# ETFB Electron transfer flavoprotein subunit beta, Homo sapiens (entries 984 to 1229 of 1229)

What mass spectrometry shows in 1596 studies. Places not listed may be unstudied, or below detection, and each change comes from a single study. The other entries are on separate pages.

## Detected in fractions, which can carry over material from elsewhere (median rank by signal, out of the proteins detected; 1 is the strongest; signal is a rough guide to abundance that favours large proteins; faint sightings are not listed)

kidney organoids, cellular fraction: no. 780 of 4100 (1 study)
KM12L4a cells, culture medium: no. 660 of 2700 (1 study)
fibroblasts, nucleus (Homo sapiens with Murine respirovirus): no. 1000 of 6600 (1 study)
brain, sarkosyl-insoluble fraction: no. 630 of 2500 (1 study)
pancreatic cancer cell lines, cell surface: no. 760 of 3600 (1 study)
N/TERT keratinocytes, cell surface: no. 680 of 2800 (1 study)
brain white matter, myelin: no. 900 of 4600 (1 study)
H1299 cells, nuclear inclusions: no. 790 of 3300 (1 study)
kidney organoids, extracellular matrix: no. 820 of 3500 (1 study)
BLaER1 cells, chromatin: no. 1000 of 4800 (1 study)
A549 cells, late endosomes (Homo sapiens with Influenza A virus): no. 1300 of 7200 (1 study)
RPMI 8226 cells, cell surface: no. 870 of 3400 (1 study)
virions (Human betaherpesvirus 5 with Homo sapiens): no. 800 of 2800 (1 study)
T128 cells, cell surface: no. 800 of 2800 (1 study)
pancreatic cancer cell lines, culture medium: no. 990 of 4100 (1 study)
fetal cortex cerebroids, cellular CHAPS-soluble fraction: no. 810 of 2700 (1 study)
lung cancer cell lines, culture medium: no. 1100 of 4100 (1 study)
Jurkat cells, extracellular vesicles: no. 1100 of 4600 (1 study)
HEK293T cells, REEP5-positive ER membrane vesicles: no. 1000 of 3700 (1 study)
PC-3 cells, extracellular vesicles: no. 1000 of 3600 (1 study)
HEK293T cells, microsomes: no. 1300 of 5600 (1 study)
hippocampus, RIPA buffer extract: no. 1200 of 4200 (1 study)
angular gyrus, Sarkosyl-soluble fraction: no. 1200 of 4000 (1 study)
HBEC34-KT cells, culture medium: no. 1300 of 5000 (1 study)
cancer-associated fibroblasts, culture medium: no. 1200 of 4100 (1 study)
metastatic melanoma tissue, extracellular vesicles: no. 1500 of 6000 (1 study)
16HBE14o- cells, microvesicles (Homo sapiens with Mycobacteroides abscessus): no. 1400 of 4500 (1 study)
A549 cells, early endosomes (Homo sapiens with Influenza A virus): no. 1800 of 7400 (1 study)

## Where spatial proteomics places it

mitochondrion: U2OS cells, NCI-H1975 cells, Flp-In 293 cells, MRC-5 cells, fibroblasts, HFFF2 cells, liver, HEK293 cells, THP-1 cells, iNeurons, iPSC-CMs, CFBE41o- cells, A549 cells

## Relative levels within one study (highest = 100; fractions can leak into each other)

biliary tract cancer cell lines 100, liver cancer cell lines 68, prostate cancer cell lines 65, esophagus cancer cell lines 64, down to urinary tract cancer cells 33
HCC1419 cells 100, MCF7 cells 83, T47D cells 75, HCC38 cells 75, down to SUM149PT cells 47
HCC1937 cells 100, HCC2157 cells 50, MDA-MB-453 cells 47, SUM185PE cells 45, down to HCC1599 cells 38
hepatocytes 100, Kupffer cells 24, hepatic stellate cells 8, liver sinusoidal endothelial cells 5
HT-29 cells 100, RKO cells 53, induced pluripotent stem cells 29
MM1 cells 100, SIG-M5 cells 96, HL-60 cells 95, MOLM-13 cells 93, down to NB4 cells 31
A375 cells 100, RPMI-7951 cells 78, G-361 cells 70, SK-MEL-3 cells 69, down to SK-MEL-1 cells 49
TT cells 100, KYSE-270 cells 78, SU.86.86 cells 45, COR-L24 cells 43
MKN cells 100, NUGC cells 93, HFE cells 43
fractions of trophectoderm stem cells: nanovesicles 100, whole 50, extracellular vesicles 11
adipocytes 100, white adipose tissue 74, stromal vascular fraction 47
HuH-1 cells 100, HepG2 cells 74, Huh7 cells 67, Hep3B cells 65, down to PH5CH hepatocytes 19
K562 cells 100, MCF7 cells 71, NCI-H2030 cells 61, NCI-H1975 cells 50, down to SK-MEL-147 cells 27
AsPC-1 cells 100, Panc 10.05 cells 91, MIA PaCa-2 cells 60, SW1990 cells 59, down to PANC-1 cells 36
LNCaP cells 100, HepG2 cells 29, RKO cells 24, K562 cells 23, down to GAMG cells 8
HuH-1 cells 100, HepG2 cells 74, Huh7 cells 67, Hep3B cells 65, down to PH5CH cells 18
NCI-H1437 cells culture medium 100, NCI-H1975 cells culture medium 35, NCI-H23 cells culture medium 29
CaOV3 cells 100, SK-OV-3 cells 76, IGROV1 cells 70, OVSAHO cells 59, down to JHOC-5 cells 15
bone marrow reticulocytes 100
fractions of neural stem cells: cytosol 100, whole 90, nucleus 23
MCF10A cells 100, BT-549 cells 32, MDA-MB-231 cells 19
fractions of HEK293T cells: whole 100, REEP5-positive ER membrane vesicles 80, microsomes 46
fractions of HEK293T cells: whole 100, SEC61b-positive ER membrane vesicles 52, microsomes 40
fractions of MDA-MB-231 cells: motile vesicles 100, blebbisomes 42, large extracellular vesicles 12, small extracellular vesicles 10

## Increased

6 Gy irradiation (48 h) vs untreated, in PBRM1 knockout cells, in human 1BR3-hTERT immortalized fibroblasts: 1.4-fold (n=2)
osteogenic induction for 14 days vs growth medium (day 0), mock control cells, in human ASC/TERT1 adipose-derived mesenchymal stem cells carrying an empty vector: 1.6-fold (n=3)
cortical organoids (IDMA medium) vs undifferentiated iPSCs, in 10-week cortical organoids differentiated from human induced pluripotent stem cells vs human induced pluripotent stem cells (UCLiOO017-A-1 line): 2-fold (n=3)
cortical organoids (BrainPhys medium) vs undifferentiated iPSCs, in 10-week cortical organoids differentiated from human induced pluripotent stem cells vs human induced pluripotent stem cells (UCLiOO017-A-1 line): 3.4-fold (n=3)
conversion into adipocyte-like cells vs non-converted fibroblasts, in normal human dermal fibroblasts cultured in vitro: 1.7-fold (n=6)
30 days of differentiation vs undifferentiated stem cells, in human neocortex-derived neuroepithelial stem cell cultures: 2.4-fold (n=3)
60 days of differentiation vs undifferentiated stem cells, in human neocortex-derived neuroepithelial stem cell cultures: 4.1-fold (n=3)
90 days of differentiation vs undifferentiated stem cells, in human neocortex-derived neuroepithelial stem cell cultures: 4-fold (n=3)
120 days of differentiation vs undifferentiated stem cells, in human neocortex-derived neuroepithelial stem cell cultures: 4.9-fold (n=2)
rosiglitazone vs solvent control, in adipocytes differentiated in culture from stromal vascular fraction cells of human subcutaneous adipose tissue: 6.7-fold (n=7)
Barrett's esophagus vs normal esophagus, in esophageal biopsies from humans: 1.5-fold (n=5)
doxycycline-induced EWSR1-FLI1 knockdown vs untreated, in human EW-1 Ewing sarcoma cells with doxycycline-inducible EWSR1-FLI1 shRNA: 1.5-fold (n=3)
V8 protease (24 h) vs vehicle control, in culture medium of human HaCaT keratinocytes: quantified only in V8 protease (n=5)
MRPS27 knockout vs wild type, in human HEK293 cells: 1.5-fold (n=4)
day 12 of hepatogenic differentiation vs day 0 undifferentiated, in human induced pluripotent stem cells undergoing hepatogenic differentiation: 3.1-fold (n=4)
day 12 of HC3X differentiation vs day 0 undifferentiated, in human induced pluripotent stem cells undergoing hepatogenic differentiation: 6-fold (n=4)
day 20 of HC3X differentiation vs day 0 undifferentiated, in human induced pluripotent stem cells undergoing hepatogenic differentiation: 7.2-fold (n=4)
venetoclax-azacitidine resistant subline vs parental, in human HL-60 acute myeloid leukemia cells: 1.7-fold (n=4)
narciclasine (24 h) vs DMSO, in human HMC3 microglial cells: 1.9-fold (n=3)
Torin2 (24 h) vs DMSO, in human HMC3 microglial cells: 2-fold (n=3)
miR-940 overexpression vs control pre-miR transfection, in human HT-1080 fibrosarcoma cells: 1.5-fold (n=4)
PHD2 and GSTP1 double knockout vs control, in human HT29 colorectal cancer cells: 1.5-fold (n=3)
ionizing radiation-induced senescence vs proliferating cells, in human hTERT RPE-1 retinal pigment epithelial cells: 1.7-fold (n=4)
poliovirus (3 h) vs mock, in polysomes isolated from human Huh7 cells: 2.2-fold (n=3)
poliovirus (4 h) vs mock, in polysomes isolated from human Huh7 cells: 5.3-fold (n=3)
day 7 vs day 0 of differentiation, in human imBMEP-A immortalized bone marrow erythroid progenitor cells: 2.4-fold (n=8)
PHLDA1 silencing vs control shRNA, in human IMR-32 neuroblastoma cells stably transduced with shRNA lentivirus: 2-fold (n=5)
replicative senescent vs proliferative, in NP-40-insoluble fraction of human IMR90 lung fibroblasts: 1.8-fold (n=4)
replicative senescent vs proliferative, both ATP-supplemented, in NP-40-insoluble fraction of human IMR90 lung fibroblasts: 1.7-fold (n=4)
Inflachromene (5 days) vs untreated, in proliferative early-passage human IMR90 lung fibroblasts: 1.9-fold (n=3)
induced hepatocytes vs iPSCs, both control, in induced hepatocytes differentiated from human iPSCs in culture vs human induced pluripotent stem cells: 5.8-fold (n=5)
day 2 vs day 0 of neuronal differentiation, in H9 human embryonic stem cells differentiating into induced neurons by NGN2 induction: 1.4-fold (n=2)
day 4 vs day 0 of neuronal differentiation, in H9 human embryonic stem cells differentiating into induced neurons by NGN2 induction: 1.4-fold (n=2)
9 days of differentiation vs undifferentiated iPSCs, in human iPSC-derived NGN2-induced glial-free excitatory neurons (igNeurons) differentiated from iPSCs: 4.1-fold (n=3)
day 40 neurons vs undifferentiated iPSCs, in human iPSC-derived NGN2-induced glial-free excitatory neurons (igNeurons) differentiated from iPSCs: 3.5-fold (n=3)
day 7 of neuronal induction vs undifferentiated iPSCs, in human iPSC-derived cells carrying doxycycline-inducible NGN2, cultured feeder-free: 2.7-fold (n=3)
day 14 of neuronal induction vs undifferentiated iPSCs, in human iPSC-derived cells carrying doxycycline-inducible NGN2, cultured feeder-free: 2.8-fold (n=3)
aneurysm tissue without thrombus vs control aorta, in infrarenal abdominal aorta tissue from human adults: 1.7-fold (n=5)
JC polyomavirus infection (day 21) vs mock infection, in small extracellular vesicles from the supernatant of human iPSC-derived astrocytes: 1.9-fold (n=4)
day 60 vs day 5 of maturation, wild type, in human iPSC-derived cardiomyocytes: 7.3-fold (n=3)
day 60 vs day 5 of maturation, cTnC D65A mutant, in human iPSC-derived cardiomyocytes: 1.9-fold (n=3)
day 17 of differentiation vs day 0, in human induced pluripotent stem cells differentiated into keratinocytes in culture: 2.4-fold (n=5)
day 10 of neuronal differentiation vs undifferentiated iPSCs, in human KOLF2.1J iPSCs differentiated into neurons in culture: 2.2-fold (n=5)
day 14 of neuronal differentiation vs undifferentiated iPSCs, in human KOLF2.1J iPSCs differentiated into neurons in culture: 2.3-fold (n=5)
day 21 of neuronal differentiation vs undifferentiated iPSCs, in human KOLF2.1J iPSCs differentiated into neurons in culture: 2-fold (n=5)
day 28 of neuronal differentiation vs undifferentiated iPSCs, in human KOLF2.1J iPSCs differentiated into neurons in culture: 1.6-fold (n=5)
day 3 vs day 0 of doxycycline-induced NGN3 differentiation, in human NGN3-inducible iPSC-derived neurons (NGN3m line) differentiated in culture: 1.7-fold (n=3)
day 5 vs day 0 of doxycycline-induced NGN3 differentiation, in human NGN3-inducible iPSC-derived neurons (NGN3m line) differentiated in culture: 2.7-fold (n=3)
day 5 vs day 3 of doxycycline-induced NGN3 differentiation, in human NGN3-inducible iPSC-derived neurons (NGN3m line) differentiated in culture: 1.6-fold (n=3)
day 7 of differentiation vs day 0 iPSCs, in human Ff-I01 iPSCs differentiated into hepatocyte-like cells in 2D culture: 1.4-fold (n=3)
day 11 of differentiation vs day 0 iPSCs, in human Ff-I01 iPSCs differentiated into hepatocyte-like cells in 2D culture: 2.2-fold (n=3)
day 13 of differentiation vs day 0 iPSCs, in human Ff-I01 iPSCs differentiated into hepatocyte-like cells in 2D culture: 4.3-fold (n=3)
day 17 of differentiation vs day 0 iPSCs, in human Ff-I01 iPSCs differentiated into hepatocyte-like cells in 2D culture: 7.8-fold (n=2)
day 21 of differentiation vs day 0 iPSCs, in human Ff-I01 iPSCs differentiated into hepatocyte-like cells in 2D culture: 5.9-fold (n=3)
chronic BRAF-inhibitor resistant vs parental, both DMSO-treated, in human K029A melanoma cells: 1.3-fold (n=3)
PMA vs untreated, in SNORD127-inactivated cells, in human K562 cells with SNORD127 gene inactivated: 1.9-fold (n=3)
PMA vs untreated, in SNORD98-inactivated cells, in human K562 cells with SNORD98 gene inactivated: 1.6-fold (n=4)
PMA vs untreated, in SNORD91A-inactivated cells, in human K562 cells with SNORD91A gene inactivated: 1.7-fold (n=4)
differentiation day 3 (72 h) vs proliferating myoblasts (day -1), in immortalized human KM155C25 skeletal muscle satellite cells: 1.4-fold (n=3)
differentiation day 4 (96 h) vs proliferating myoblasts (day -1), in immortalized human KM155C25 skeletal muscle satellite cells: 1.4-fold (n=3)
RUNX1 depletion vs control, in RNA-crosslinked protein interphase (OOPS) from human KU812 cells: 1.8-fold (n=3)
hepatocellular carcinoma vs intrahepatic cholangiocarcinoma on normal liver, in fresh-frozen tumour tissue from patients with liver or bile duct cancers: 2.8-fold (n=6)
LNCaP prostate cancer cells vs benign RWPE-1 cells, both in MEM, in human LNCaP prostate cancer cells vs human RWPE-1 benign prostate epithelial cells: 2.2-fold (n=3)
compound T (48 h) vs DMSO, in human LNCaP cells: 1.5-fold (n=3)
day 15 of differentiation vs day 0, wild type, in human LUHMES cells differentiated towards neurons in culture: 1.9-fold (n=3)
tamoxifen-resistant (TAMR) vs parental, both serum-starved and unstimulated, in human MCF7 breast cancer cells: 1.9-fold (n=3)
palbociclib (7 days) vs DMSO, in serum-containing medium, in human MDA-MB-231 breast cancer cells: 2.5-fold (n=2)
palbociclib (7 days) vs DMSO, serum-free medium for the last 24 h, in human MDA-MB-231 breast cancer cells: 2.4-fold (n=3)
radioresistant vs parental (radiosensitive), in human MDA-MB-231 triple-negative breast cancer cells: 2.5-fold (n=3)
ALKAL2 with lorlatinib vs ALKAL2 alone, 24 h, in human NB1 neuroblastoma cells: 1.3-fold (n=2)
day 59 duct-like organoids vs day 13 pancreatic progenitors, in pancreatic cells differentiated in vitro from human embryonic stem cell line HUES8: 2.4-fold (n=3)
500 nM brequinar (7 days) vs DMSO, in human PaTu-8902 pancreatic cancer cells: 1.5-fold (n=3)
5 uM brequinar (7 days) vs DMSO, in human PaTu-8902 pancreatic cancer cells: 1.6-fold (n=3)
5 uM brequinar (24 h) vs DMSO, in human PaTu-8988T pancreatic cancer cells: 1.6-fold (n=3)
doxycycline-induced EWSR1-FLI1 knockdown vs untreated, in human RD-ES Ewing sarcoma cells with doxycycline-inducible EWSR1-FLI1 shRNA: 1.7-fold (n=3)
day 8 vs day 0 of neuronal induction, 2D culture, in human ReNcell neural stem cells differentiated into neurons: 1.5-fold (n=2)
day 18 vs day 0 of neuronal induction, 2D culture, in human ReNcell neural stem cells differentiated into neurons: 2-fold (n=2)
day 3 vs day 0 of neuronal induction, 3D culture, in human ReNcell neural stem cells differentiated into neurons: 1.4-fold (n=2)
day 8 vs day 0 of neuronal induction, 3D culture, in human ReNcell neural stem cells differentiated into neurons: 1.6-fold (n=2)
day 18 vs day 0 of neuronal induction, 3D culture, in human ReNcell neural stem cells differentiated into neurons: 1.6-fold (n=2)
differentiation for 10 days vs undifferentiated, wild type, in human SH-SY5Y neuroblastoma cells: 2-fold (n=3)
long-term endurance training vs untrained, in men, in vastus lateralis skeletal muscle of adult men: 1.5-fold (n=9)
long-term endurance training vs untrained, in women, in vastus lateralis skeletal muscle of adult women: 1.6-fold (n=8)
oxaliplatin vs untreated, both with OGT knockdown, in human SW620 colorectal cancer cells: 2-fold (n=3)
SW620 vs SW480 cells, in human SW620 colorectal adenocarcinoma cells vs human SW480 colorectal adenocarcinoma cells: 1.7-fold (n=3)
early-onset Alzheimer's disease vs age-matched cognitively unimpaired younger controls, in post-mortem middle temporal lobe grey matter from human donors: 1.6-fold (n=11)
MVA infection (12 h) vs mock-infected (12 h), in PMA-differentiated human THP-1 macrophages: 1.3-fold (n=2)
PMA-differentiated M0 macrophages vs undifferentiated THP-1 monocytes, in PMA-differentiated human THP-1 macrophages vs human THP-1 cells: 2.5-fold (n=3)
DON vs untreated, in human U1 promonocytic cells latently infected with HIV-1: 1.4-fold (n=3)
DON plus prostratin vs untreated, in human U1 promonocytic cells latently infected with HIV-1: 1.3-fold (n=3)
DON vs untreated, in human U937 promonocytic cells: 1.4-fold (n=3)
DON plus prostratin vs untreated, in human U937 promonocytic cells: 1.5-fold (n=3)
reconditioning with whole blood vs decellularized, in tissue-engineered human veins: 2-fold (n=15)
GRASP55 knockout vs wild type, in secreted proteins in culture medium of human WI-26 fibroblasts: 2.1-fold (n=4)
RAD23B siRNA vs non-targeting control siRNA, in etoposide-induced senescent cells, in human WI-38 fibroblasts made senescent by etoposide treatment: 1.3-fold (n=4)

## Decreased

ulcerative colitis affected area vs control, in ascending colon biopsies from pediatric patients: 1.6-fold (n=30)
EBV infection (2 days) vs uninfected, in primary B cells isolated from human peripheral blood and cultured: 1.6-fold (n=3)
50 µM morphine (24 h) vs untreated, in extracellular vesicles released by primary human brain microvascular endothelial cells grown in culture: 1.8-fold (n=3)
BT-549 triple-negative breast cancer cells vs non-tumorigenic MCF-10A cells, in human BT-549 breast cancer cells vs human MCF-10A breast epithelial cells: 3.1-fold (n=9)
hESC-macrophage engraftment vs no macrophages, day 3, in engineered cardiac microtissues from human embryonic stem cell-derived cardiomyocytes and fibroblasts: 1.6-fold (n=7)
colorectal cancer vs adenoma, in colorectal carcinoma tissue vs colorectal adenoma tissue: 1.5-fold (n=30)
colorectal adenocarcinoma vs matched benign colonic mucosa, in colorectal adenocarcinoma tissue of colorectal cancer patients vs colonic mucosa of colorectal cancer patients: 1.7-fold (n=15)
DAP5 shRNA knockdown vs non-targeting shRNA, in human H9 embryonic stem cells grown on Matrigel after passage on mouse feeder fibroblasts: 1.5-fold (n=4)
MLN4924 vs DMSO in complete medium, in human HEK293T cells: 1.6-fold (n=4)
MLN4924 vs DMSO in cysteine-free medium, in human HEK293T cells: 1.6-fold (n=4)
HNF4A DNA-binding domain deletion vs wild type, at day 9, in hepatic progenitor cells (day 9 of differentiation) derived from human embryonic stem cells: 3.4-fold (n=4)
HNF4A DNA-binding domain deletion vs wild type, at day 16, in immature hepatocytes (day 16 of differentiation) derived from human embryonic stem cells: 3.8-fold (n=4)
iPSC 201B7 vs parental dermal fibroblasts, in human induced pluripotent stem cells 201B7 vs human dermal fibroblasts HDF1388 in culture: 2-fold (n=3)
MYLIP knockdown vs non-targeting control, in lysosomes isolated by Lyso-IP from human K562 CRISPRi cells (total lysosomal extract): 1.4-fold (n=3)
day 34 vs day 22 of differentiation, in kidney organoids differentiated from human induced pluripotent stem cells: 1.9-fold (n=3)
hepatocellular carcinoma tumor vs adjacent non-tumor tissue, in liver tissue from patients with hepatocellular carcinoma: 1.9-fold (n=124)
lymphocyte-rich hepatocellular carcinoma vs adjacent normal tissue, in formalin-fixed paraffin-embedded liver tissue from patients with hepatocellular carcinoma: 2.1-fold (n=13)
CL1-5 cell line vs CL1-0 cell line, in membrane proteins from human lung adenocarcinoma cell lines: 2-fold (n=3)
TR-57 (150 nM, 48 h) vs DMSO vehicle, in human MDA-MB-231 triple-negative breast cancer cells: 2.5-fold (n=11)
MDA-MB-231 triple-negative breast cancer cells vs non-tumorigenic MCF-10A cells, in human MDA-MB-231 breast cancer cells vs human MCF-10A breast epithelial cells: 5.1-fold (n=9)
100 nM crenolanib vs DMSO control, in extracellular vesicles secreted by human MOLM-14 acute myeloid leukemia cells: 1.3-fold (n=3)
CAF-induced MDSC vs immature dendritic cells, in monocyte-derived myeloid cells from healthy human blood donors: 1.5-fold (n=3)
PC3 prostate cancer cells vs benign RWPE-1 cells, both in MEM, in human PC3 prostate cancer cells vs human RWPE-1 benign prostate epithelial cells: 1.7-fold (n=3)
STAU1 knockdown vs control, in human RD embryonal rhabdomyosarcoma cells: 1.6-fold (n=3)
48 h after enzymatic dissociation vs undissociated monolayer, in human induced pluripotent stem cell-derived retinal pigment epithelium monolayers: 1.4-fold (n=3)
500 nM decitabine vs untreated, in human SKOV3-IP1 ovarian cancer cells: 1.6-fold (n=3)
periprosthetic joint infection vs non-infectious arthroplasty failure, in sonicate fluid from arthroplasty components removed at revision surgery from people: 2.3-fold (n=24)
4 days vs 0 min of differentiation, in human pluripotent stem cells differentiating into cerebral organoids: 1.4-fold (n=4)
TNF plus cycloheximide (24 h) vs before treatment, in culture supernatant of human THP-1 cells: quantified only in 0 h (n=4)
TNF plus Smac mimetic plus IDN-6556 (7 h) vs untreated, in culture supernatant of human U937 cells: 2-fold (n=4)

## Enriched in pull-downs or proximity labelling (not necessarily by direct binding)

NCAP-GFP-His pull-down vs GFP-His alone, both untreated, in anti-His pull-downs from human A549 lung carcinoma cells transfected with GFP-His-tagged constructs: 7-fold (n=3)
COX4-Flag pull-down vs COA7 knockout control, in anti-FLAG pull-downs from human cultured cells: 2.5-fold (n=3)
PIH1D1 BioID vs EGFP BioID, with FBS, in streptavidin pull-downs of BioID-labelled proteins from human Flp-In T-REx 293 cells: 2.3-fold (n=3)
PIH1D1 BioID vs EGFP BioID, starvation, in streptavidin pull-downs of BioID-labelled proteins from human Flp-In T-REx 293 cells: 2.2-fold (n=3)
UV crosslinked vs non-crosslinked, in poly(A) RNA-bound proteins from mitochondria isolated from 4-thiouridine-labelled human HEK293e cells: quantified only in crosslinked (n=3)
MTS-APEX2 labelling pull-down vs negative control, in streptavidin pull-downs of biotin-labelled proteins from human HEK293 cells expressing mitochondrial matrix-targeted APEX2: 38-fold (n=3)
GFP-NRBP1 pull-down vs wild-type cells (no GFP), untreated, in anti-GFP pull-downs from human HEK293 cells: 2.1-fold (n=5, technical repeats)
anti-SSBP1 antibody vs control IgG, in antibody-guided proximity-labeling pull-downs from human HEK293T cells: 7.5-fold (n=3)
TwinStrep-AMPK alpha1 pull-down vs vector control pull-down, in Strep affinity pull-downs from human HEK293T cells: 4.3-fold (n=3)
GPER1-APEX2 proximity labelling vs APEX2-NES control, in streptavidin pull-downs of biotinylated proteins from human HEK293T cells transiently expressing APEX2 fusion proteins: 2.7-fold (n=3)
GPER1-APEX2 with estradiol vs APEX2-NES control, in streptavidin pull-downs of biotinylated proteins from human HEK293T cells transiently expressing APEX2 fusion proteins: 2.6-fold (n=3)
Af1521 beads vs empty beads, with wild-type PARP14 expressed, in Af1521 macrodomain pull-downs from human HEK293T cells expressing YFP-PARP14 vs empty control-bead pull-downs from human HEK293T cells expressing YFP-PARP14: 2.3-fold (n=5, technical repeats)
Af1521 beads vs empty beads, with macrodomain 1 mutant PARP14 expressed, in Af1521 macrodomain pull-downs from human HEK293T cells expressing YFP-PARP14 vs empty control-bead pull-downs from human HEK293T cells expressing YFP-PARP14: 2.3-fold (n=5, technical repeats)
SunTag-tagged PFN1 C71G vs untagged PFN1 C71G, in streptavidin pull-downs from methanol-fixed human HEK293T cells expressing profilin 1 variants, labelled in trans with antibody-APEX2: 2.1-fold (n=3)
SunTag-tagged PFN1 M114T vs untagged PFN1 M114T, in streptavidin pull-downs from methanol-fixed human HEK293T cells expressing profilin 1 variants, labelled in trans with antibody-APEX2: 4.1-fold (n=3)

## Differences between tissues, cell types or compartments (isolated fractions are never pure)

late vs early endosomes, infected without amphotericin B, in Homo sapiens A549 cells: 1.6-fold higher (n=3)
primary adipocytes vs stromal vascular fraction, in Homo sapiens: 2.1-fold higher (n=7)
density fraction 4 (endo-lysosomal-enriched EVs) vs fraction 1 (plasma membrane-enriched EVs), in extracellular vesicles isolated by density gradient from postmortem brain tissue of individuals with Alzheimer's disease: 2.4-fold lower (n=8)
density fraction 7 (mitochondria-enriched EVs) vs fraction 4 (endo-lysosomal-enriched EVs), in extracellular vesicles isolated by density gradient from postmortem brain tissue of individuals with Alzheimer's disease: 1.9-fold higher (n=8)
immune-enriched vs tumor-enriched cellular neighborhood, in archival FFPE triple-negative breast cancer tissue, laser-microdissected cellular neighborhoods: 9.3-fold higher (n=4)
membrane/organelle fraction vs cytosol, resting cells, in Homo sapiens CD4+ T cells: 3.8-fold higher (n=3)
nucleus vs cytoplasm in mock-infected cells, in Homo sapiens cultured cells: 10-fold lower (n=4)
cultured fibroblasts vs cultured keratinocytes, in Homo sapiens: 2.4-fold lower (n=5)
fibroblasts vs embryonic stem cells, in Homo sapiens: 2.8-fold higher (n=3)
fibroblastic focus vs adjacent alveoli, in Homo sapiens: 1.9-fold lower (n=6)
fibroblasts vs iPSCs, in Homo sapiens: 1.5-fold higher (n=3)
foreskin fibroblasts vs H9 embryonic stem cells, in Homo sapiens: 1.5-fold higher (n=3)
foreskin fibroblasts vs HS980 embryonic stem cells, in Homo sapiens: 1.6-fold higher (n=3)
nuclear vs cytoplasmic fraction, mock-infected, in Homo sapiens foreskin fibroblasts: 5.8-fold lower (n=3)
plasma membrane vs whole cell lysate, in Homo sapiens HEK293 cells: 6.3-fold lower (n=3)
nuclear fraction vs cytoplasmic fraction, in Homo sapiens HEK293F cells: 8.7-fold lower (n=4)
microsomes vs cell lysate, in human HEK293T cells expressing cleavable epitope-tagged REEP5: 2.2-fold lower (n=3)
microsomes vs cell lysate, in human HEK293T cells expressing cleavable epitope-tagged SEC61b: 2.6-fold lower (n=3)
hepatic stellate cells vs hepatocytes, in Homo sapiens: 10-fold lower (n=3)
HepG2 cells vs PH5CH hepatocytes, in Homo sapiens: 3.9-fold higher (n=3)
HT-29 cells vs iPSCs, in Homo sapiens: 3.4-fold higher (n=3)
Huh-7 Lunet hepatoma cells vs HEK293 cells, in Homo sapiens: 2-fold higher (n=4)
HUVECs vs iPSCs, in Homo sapiens: 2-fold higher (n=3)
hiPS cells vs HEK293 cells, both carrying inducible KRAB-dCas9, in Homo sapiens: 3-fold lower (n=3)
neurites vs somata, wild-type ZNF804A, in Homo sapiens iPSC-derived cortical neurons: 1.7-fold lower (n=5)
30,000 g pellet vs 10,000 g pellet, in extracellular vesicles from conditioned medium of human Jurkat cells: 2.1-fold lower (n=3)
100,000 g pellet vs 10,000 g pellet, in extracellular vesicles from conditioned medium of human Jurkat cells: 2.5-fold lower (n=3)
KURAMOCHI vs CAOV3 cells, in Homo sapiens: 2.3-fold lower (n=6)
liver sinusoidal endothelial cells vs hepatocytes, in Homo sapiens: 21-fold lower (n=3)
low-density vs normal-density neutrophils, both after surgery, in Homo sapiens: 3.9-fold higher (n=4)
blood vessels vs alveoli, in laser-microdissected formalin-fixed paraffin-embedded lung sections from people with idiopathic pulmonary fibrosis: 2.4-fold lower (n=3)
MCF-7 vs HEK293 cells, in Homo sapiens: 3.2-fold higher (n=3)
MoVes vs small EVs, in extracellular vesicles from human MDA-MB-231 breast cancer cells: 11-fold higher (n=3)
nucleus vs whole cell input, in human neural stem cells: 3.8-fold lower (n=4)
nucleus vs cytosol, in human neural stem cells: 4.3-fold lower (n=4)
stroma vs tumor epithelium, in Homo sapiens: 1.9-fold lower (n=15)
PC3 vs 22RV1 cells, both vehicle controls in full medium, in Homo sapiens: 1.5-fold lower (n=2)
RKO cells vs iPSCs, in Homo sapiens: 1.8-fold higher (n=3)
type II vs type I fibers, before training, in Homo sapiens skeletal muscle: 1.9-fold lower (n=12)
fast-twitch vs slow-twitch fibers, before training, in Homo sapiens skeletal muscle fibers: 1.8-fold lower (n=5)
subacromial bursa vs supraspinatus tendon, in Homo sapiens: 2.5-fold higher (n=7)
large extracellular vesicles vs cell lysate, in human SW480 colorectal cancer cells: 39-fold lower (n=3)
small membrane-bound remnants vs cell lysate, in human SW480 colorectal cancer cells: 7-fold lower (n=3)
small extracellular vesicles vs cell lysate, in human SW620 colorectal cancer cells: 64-fold lower (n=3)
large extracellular vesicles vs cell lysate, in human SW620 colorectal cancer cells: 8-fold lower (n=3)
small membrane-bound remnants vs cell lysate, in human SW620 colorectal cancer cells: 2.7-fold lower (n=3)
extracellular vesicles vs whole cell lysate, in Homo sapiens trophectoderm stem cells: 4.3-fold lower (n=6)
type 2 vs type 1 fibres, before training, in Homo sapiens: 2.4-fold lower (n=4)
visceral vs subcutaneous adipose tissue, in Homo sapiens: 2.2-fold higher (n=32)
whole adipose tissue vs stromal vascular fraction, in Homo sapiens: 1.6-fold higher (n=7)

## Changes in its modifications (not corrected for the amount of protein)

T194 phosphorylation (P38117): 30 min anti-IgM stimulation vs unstimulated, both with DMSO solvent, in human BL-2 Burkitt lymphoma cells: 1.4-fold lower (n=2)
Y192 tyrosine phosphorylation (P38117): 3-IB-PP1 (120 min) vs DMSO, in human TMD8 B-cell lymphoma cells expressing analog-sensitive CSK-T266G: 1.7-fold lower (n=2)